## NCKAP1 – Nck-associated protein 1 in Homo sapiens (entries 1 to 226 of 907)

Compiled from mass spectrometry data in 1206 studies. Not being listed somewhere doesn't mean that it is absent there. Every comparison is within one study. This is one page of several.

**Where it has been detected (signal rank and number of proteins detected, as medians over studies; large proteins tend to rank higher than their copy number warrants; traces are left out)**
  perirhinal cortex: no. 120 of 4900 (1 study)
  iPSC-derived neuronal cells: no. 180 of 7600 (1 study)
  MCF7 and T47D cells: no. 210 of 7400 (1 study)
  premotor cortex: no. 150 of 3700 (1 study)
  osteoblasts: no. 220 of 7100 (1 study)
  entorhinal cortex: no. 190 of 4800 (1 study)
  CA1 region of hippocampus: no. 210 of 5300 (1 study)
  K029A cells: no. 240 of 6600 (1 study)
  hippocampal graft (Homo sapiens with Mus musculus): no. 270 of 7600 (1 study)
  cervical squamous cell carcinoma cells: no. 250 of 6300 (1 study)
  giant cell tumor of bone cells: no. 270 of 7000 (1 study)
  GSC456 glioblastoma stem cells: no. 270 of 7000 (1 study)
  organotypic epidermis: no. 270 of 6700 (1 study)
  iPSC-derived neural cells: no. 320 of 8300 (1 study)
  tumor pericytes: no. 260 of 5600 (1 study)
  retinal pigment epithelium: no. 300 of 7100 (1 study)
  osteosarcoma cells: no. 320 of 7100 (1 study)
  ovarian clear cell carcinoma cells: no. 320 of 6100 (1 study)
  SNU-C5 cells (Homo sapiens with Escherichia coli): no. 390 of 9100 (1 study)
  NCI-H1568 cells: no. 350 of 7200 (1 study)
  anterior lens capsule: no. 320 of 5500 (1 study)
  synovial membrane: no. 360 of 7000 (1 study)
  SNU-C5 cells: no. 410 of 8000 (1 study)
  MDA-MB-231-LM2 cells: no. 350 of 5600 (1 study)
  iPSC-derived astrocytes (Homo sapiens with JC polyomavirus): no. 410 of 7600 (1 study)
  D283 Med cells: no. 460 of 9600 (1 study)
  endothelial cells: no. 320 of 4300 (1 study)
  cortical organoids: no. 340 of 4900 (4 studies, 230 to 360)
  iPSC-derived retinal pigment epithelium: no. 430 of 7600 (1 study)
  kidney tubular epithelial cells: no. 480 of 9200 (1 study)
  cerebral cortex: no. 370 of 5500 (5 studies, 290 to 580)
  prefrontal cortex: no. 210 of 1600 (3 studies, 200 to 350)
  A549-hACE2 cells: no. 430 of 6700 (1 study)
  frontal cortex: no. 330 of 3700 (5 studies, 140 to 1300)
  A549-hACE2 cells (Homo sapiens with Severe acute respiratory syndrome coronavirus 2): no. 440 of 6700 (1 study)
  iPSC-derived myoblasts: no. 410 of 5700 (1 study)
  Panc 10.05 cells: no. 400 of 5500 (1 study)
  cultured breast cell line: no. 460 of 6900 (1 study)
  1BR3-hTERT cells: no. 470 of 7400 (1 study)
  bone marrow mesenchymal stem cells: no. 420 of 5500 (2 studies, 240 to 590)
  mesangial cells: no. 470 of 6800 (1 study)
  HFFF2 cells: no. 470 of 6700 (1 study)
  mammary epithelial and breast cancer cell lines: no. 380 of 4300 (1 study)
  HFFF-TERT fibroblasts (Homo sapiens with Human betaherpesvirus 5): no. 490 of 7000 (2 studies, 380 to 600)
  NCI-H929 cells: no. 560 of 8500 (1 study)
  TIG-3 cells: no. 500 of 6700 (1 study)
  MEL202 R625G-DEG cells: no. 550 of 7900 (1 study)
  placenta barrier model: no. 520 of 7000 (1 study)
  dentate gyrus: no. 440 of 4900 (1 study)
  LGG275 astrocytoma cells: no. 460 of 5300 (1 study)
  MRC-5 cells (Homo sapiens with Simian adenovirus Y25 with Severe acute respiratory syndrome coronavirus 2): no. 490 of 5900 (1 study)
  proximal tubular epithelial cells: no. 510 of 6400 (1 study)
  SaOS-2 cells: no. 540 of 7000 (1 study)
  A549 cells (Homo sapiens with Simian adenovirus Y25 with Severe acute respiratory syndrome coronavirus 2): no. 530 of 6400 (1 study)
  cerebellum: no. 410 of 3700 (5 studies, 300 to 1500)
  blood platelets: no. 340 of 2600 (4 studies, 120 to 640)
  Ewing sarcoma xenograft tumors (Homo sapiens with Mus musculus): no. 510 of 5600 (1 study)
  HFFF2 cells (Homo sapiens with Human betaherpesvirus 5): no. 570 of 6800 (1 study)
  BLM cells: no. 610 of 7700 (1 study)
  fibroblasts (Homo sapiens with Murine respirovirus): no. 610 of 7300 (1 study)
  GP2d cells: no. 570 of 6200 (1 study)
  LM2 cells: no. 630 of 7400 (1 study)
  1321N1 cells: no. 760 of 11000 (1 study)
  temporal cortex: no. 510 of 4800 (2 studies, 470 to 550)
  KM12L4a cells: no. 560 of 5600 (1 study)
  liver sinusoidal endothelial cells: no. 620 of 6800 (1 study)
  OVCAR-8 cells: no. 590 of 6000 (3 studies, 500 to 1500)
  BxPC-3 cells: no. 440 of 3300 (3 studies, 430 to 1200)
  urothelial cells (Homo sapiens with BK polyomavirus): no. 660 of 7500 (1 study)
  HaCaT cells (Homo sapiens with Human alphaherpesvirus 1): no. 580 of 5800 (1 study)
  nasal mucosa: no. 490 of 4000 (1 study)
  low-grade serous ovarian cancer cells: no. 460 of 3400 (1 study)
  dermal microvascular endothelial cells: no. 640 of 6700 (2 studies, 400 to 890)
  SKOV3-IP1 cells: no. 630 of 6300 (1 study)
  craniopharyngioma: no. 490 of 3600 (1 study)
  patient-derived tumoroids: no. 660 of 6600 (1 study)
  urothelial cells: no. 700 of 7500 (1 study)
  Patu-T cells: no. 430 of 2800 (1 study)
  UPMM3 cells: no. 460 of 3200 (1 study)
  A-498 cells: no. 710 of 7400 (1 study)
  colorectal cancer organoids: no. 650 of 6200 (3 studies, 610 to 1100)
  urothelial tumoroids: no. 510 of 3800 (1 study)
  platelets: no. 470 of 3100 (7 studies, 130 to 1200)
  SK-MEL-147 cells: no. 750 of 8000 (1 study)
  SNU-423 cells: no. 680 of 6600 (1 study)
  hippocampus: no. 550 of 4100 (4 studies, 200 to 750)
  intestinal epithelial cell monolayers: no. 630 of 5500 (1 study)
  HFFF-TERT fibroblasts (Homo sapiens with human cytomegalovirus): no. 660 of 5800 (1 study)
  embryoid bodies: no. 750 of 7200 (1 study)
  HLE-B3 cells: no. 610 of 4600 (1 study)
  white matter: no. 540 of 3600 (3 studies, 250 to 1200)
  olfactory bulb: no. 500 of 3000 (2 studies, 390 to 600)
  internal thoracic artery endothelial cells: no. 500 of 3000 (1 study)
  MRC-5 cells: no. 630 of 4700 (2 studies, 450 to 800)
  UPMM2 cells: no. 500 of 3000 (1 study)
  kidney tubulointerstitium: no. 760 of 6800 (1 study)
  Huh7 cells (Homo sapiens with SARS coronavirus): no. 740 of 6500 (1 study)
  Huh7 cells (Homo sapiens with MERS coronavirus): no. 770 of 6900 (1 study)
  TT cells: no. 840 of 8100 (1 study)
  HCCLM3 cells: no. 710 of 5800 (1 study)
  dorsolateral prefrontal cortex: no. 500 of 2800 (1 study)
  293T cells (Homo sapiens with Severe acute respiratory syndrome coronavirus 2): no. 830 of 7600 (1 study)
  PSN1 cells: no. 900 of 8900 (1 study)
  SW1990 cells: no. 810 of 7000 (1 study)
  SCaBER cells: no. 710 of 5400 (1 study)
  WM239A cells: no. 820 of 7200 (1 study)
  renal proximal tubular epithelial cells: no. 850 of 7500 (1 study)
  BJ-5ta cells: no. 790 of 6400 (1 study)
  iPSC-derived cortical neurons: no. 730 of 5500 (2 studies, 140 to 1300)
  stem cell-derived cerebral organoids: no. 740 of 5600 (1 study)
  COR-L24 cells: no. 910 of 8500 (1 study)
  pericytes: no. 800 of 6500 (1 study)
  NB1 cells: no. 910 of 8300 (2 studies, 450 to 1400)
  renal proximal tubular epithelial cells (Homo sapiens with BK polyomavirus): no. 860 of 7500 (1 study)
  A549 cells (Homo sapiens with Influenza A virus): no. 840 of 7100 (4 studies, 250 to 1100)
  brain: no. 670 of 4500 (4 studies, 270 to 1700)
  A673 cells: no. 780 of 5900 (2 studies, 740 to 830)
  cancer cell lines: no. 850 of 6900 (2 studies, 430 to 1300)
  medulloblastoma tumor: no. 930 of 8300 (1 study)
  Purkinje cells: no. 610 of 3400 (1 study)
  HFFF-TERT fibroblasts: no. 870 of 6900 (2 studies, 860 to 880)
  HFFF-TERT fibroblasts (Homo sapiens with Vaccinia virus): no. 890 of 6900 (2 studies, 850 to 920)
  UPMD2 cells: no. 600 of 3200 (1 study)
  hepatic stellate cells: no. 860 of 6400 (1 study)
  midbrain organoids: no. 710 of 4400 (2 studies, 660 to 760)
  nasal epithelium ALI culture: no. 710 of 4300 (1 study)
  143B cells: no. 730 of 4500 (1 study)
  LS180 cells: no. 1100 of 11000 (1 study)
  bronchial epithelial cells (Homo sapiens with Severe acute respiratory syndrome-related coronavirus): no. 800 of 5400 (1 study)
  OV81.2 cells: no. 920 of 7200 (1 study)
  BT-474 cells: no. 830 of 5800 (4 studies, 240 to 1500)
  HFF-1 cells (Homo sapiens with Human betaherpesvirus 5): no. 780 of 5100 (1 study)
  testis: no. 840 of 5700 (1 study)
  LNCaP AI cells: no. 910 of 6700 (1 study)
  nasal epithelium ALI culture (Homo sapiens with Severe acute respiratory syndrome coronavirus 2): no. 730 of 4300 (1 study)
  LS1034 cells: no. 980 of 7900 (1 study)
  Hep3B2.1-7 cells: no. 910 of 6600 (1 study)
  fibroblasts (Homo sapiens with Human betaherpesvirus 5): no. 930 of 6900 (1 study)
  A549 cells (Homo sapiens with Influenza B virus): no. 820 of 5300 (1 study)
  iPSC-derived dopaminergic neurons: no. 1100 of 8800 (1 study)
  Tig120 fibroblasts: no. 660 of 3500 (1 study)
  carotid atherosclerotic plaque: no. 620 of 3000 (2 studies, 140 to 1100)
  Ishikawa cells: no. 830 of 5400 (2 studies, 560 to 1100)
  enteroids: no. 900 of 6300 (1 study)
  differentiated neural progenitor cells: no. 880 of 5900 (1 study)
  medulloblastoma: no. 1000 of 7700 (2 studies, 890 to 1100)
  cultured cancer cells: no. 1000 of 8300 (1 study)
  ARPE-19 cells: no. 940 of 6600 (2 studies, 470 to 1400)
  ovarian tumor: no. 990 of 7300 (3 studies, 730 to 1000)
  skin organoid epidermis: no. 980 of 7100 (1 study)
  A549 cells (Homo sapiens with Human adenovirus C serotype 5): no. 870 of 5600 (1 study)
  hCMEC/D3 cells: no. 870 of 5500 (2 studies, 120 to 1600)
  HPNE cells: no. 830 of 4900 (1 study)
  cultured adipocytes: no. 910 of 6000 (1 study)
  aortic endothelial cells: no. 920 of 6100 (2 studies, 510 to 1300)
  synovial fibroblasts: no. 910 of 6000 (1 study)
  bronchial epithelial cells (Homo sapiens with Severe acute respiratory syndrome coronavirus 2): no. 870 of 5400 (1 study)
  limbal epithelial stem cells: no. 760 of 4100 (1 study)
  N/TERT keratinocytes: no. 820 of 4700 (1 study)
  gastric cancer cell lines: no. 1000 of 7500 (1 study)
  bone marrow stromal stem cells: no. 730 of 3700 (1 study)
  HPAC cells: no. 790 of 4300 (2 studies, 390 to 1200)
  dermal lymphatic endothelial cells: no. 830 of 4600 (1 study)
  OKF6/TERT1 cells: no. 790 of 4100 (1 study)
  iPSC-derived cardiac cells: no. 1000 of 6800 (1 study)
  prostate cancer organoids: no. 1000 of 7100 (1 study)
  KM12 cells: no. 910 of 5500 (2 studies, 500 to 1300)
  GAMG cells: no. 1000 of 7000 (2 studies, 810 to 1300)
  lentoid bodies: no. 1200 of 8700 (1 study)
  KM12SM cells: no. 1000 of 6700 (1 study)
  embryonic stem cells: no. 1100 of 7200 (5 studies, 470 to 4000)
  BJ fibroblasts: no. 630 of 2500 (1 study)
  KM12C cells: no. 1000 of 6800 (1 study)
  KCNR cells: no. 1200 of 8700 (1 study)
  UM-UC-3 cells: no. 810 of 4100 (2 studies, 560 to 1100)
  cerebellar cortex: no. 490 of 1500 (1 study)
  BEAS-2B cells: no. 840 of 4400 (2 studies, 510 to 1200)
  soleus muscle: no. 970 of 5800 (1 study)
  BT-20 cells: no. 990 of 6000 (2 studies, 390 to 1600)
  hTERT RPE-1 cells: no. 1100 of 7100 (3 studies, 300 to 1200)
  astrocytes: no. 810 of 4000 (3 studies, 750 to 820)
  Mast97 cells: no. 1200 of 8700 (1 study)
  meibomian gland carcinoma cells: no. 790 of 3800 (1 study)
  fibroblasts: no. 980 of 5700 (6 studies, 590 to 1900)
  RPE1 cells: no. 800 of 3800 (4 studies, 530 to 1800)
  brainstem: no. 820 of 4000 (1 study)
  fibroblasts (Homo sapiens with human cytomegalovirus): no. 1100 of 6600 (1 study)
  liver spheroids: no. 1000 of 5900 (1 study)
  thoracic aorta: no. 1100 of 6800 (1 study)
  amygdala: no. 550 of 1700 (1 study)
  A431 cells: no. 1200 of 7900 (3 studies, 780 to 3100)
  cardiac endothelial cells: no. 1200 of 8400 (1 study)
  EA.hy926 cells: no. 1200 of 7900 (2 studies, 1100 to 1300)
  lung endothelial cells: no. 1200 of 8500 (1 study)
  N/TERT-1 keratinocytes: no. 1100 of 6900 (1 study)
  hair shaft: no. 280 of 440 (1 study)
  SCC13 cells: no. 880 of 4400 (1 study)
  Calu-3 cells (Homo sapiens with Severe acute respiratory syndrome coronavirus 2): no. 1200 of 7400 (4 studies, 390 to 1900)
  kidney endothelial cells: no. 1200 of 8500 (1 study)
  NCI-H1975 cells: no. 990 of 5500 (2 studies, 810 to 1200)
  bronchial epithelial cells: no. 820 of 3700 (3 studies, 560 to 900)
  trophoblast stem cells: no. 980 of 5200 (2 studies, 580 to 1400)
  brain endothelial cells: no. 1300 of 8500 (1 study)
  pluripotent stem cell-derived neurons: no. 870 of 4100 (1 study)
  colon: no. 900 of 4400 (7 studies, 350 to 1900)
  cerebral organoids: no. 1100 of 6500 (6 studies, 780 to 2000)
  SUM159PT cells: no. 1000 of 5600 (5 studies, 270 to 2300)
  pleura: no. 1000 of 5500 (1 study)
  U2OS cells: no. 990 of 5200 (18 studies, middle half 670 to 1500)
  mitral valve: no. 750 of 3000 (1 study)
  paraganglioma: no. 810 of 3500 (1 study)
  kidney cortex: no. 940 of 4600 (2 studies, 680 to 1200)
  Merkel cell carcinoma xenograft tumor (Homo sapiens with Mus musculus): no. 1400 of 11000 (1 study)
  iPSC-derived neurons: no. 1100 of 6800 (6 studies, 800 to 2000)
  glioma stem cells: no. 1200 of 7000 (3 studies, 1100 to 1200)
  NT2-D1 cells: no. 970 of 4800 (1 study)
  PEO1 cells: no. 1100 of 6300 (1 study)
  SK-MEL-28 cells: no. 1200 of 7000 (2 studies, 900 to 1400)
  bone marrow-derived mesenchymal stromal cells: no. 360 of 650 (1 study)
  H9 embryonic stem cells: no. 950 of 4600 (1 study)
  glioblastoma tumor: no. 790 of 3100 (1 study)
  valve interstitial cells: no. 1200 of 7600 (1 study)
  MDA-MB-468 cells: no. 1100 of 5600 (5 studies, 310 to 1200)
  BT-549 cells: no. 1100 of 5900 (4 studies, 670 to 1900)
  pancreatic duct-like organoids: no. 1000 of 5200 (2 studies, 730 to 1300)
  U251 cells: no. 1000 of 5400 (3 studies, 830 to 1900)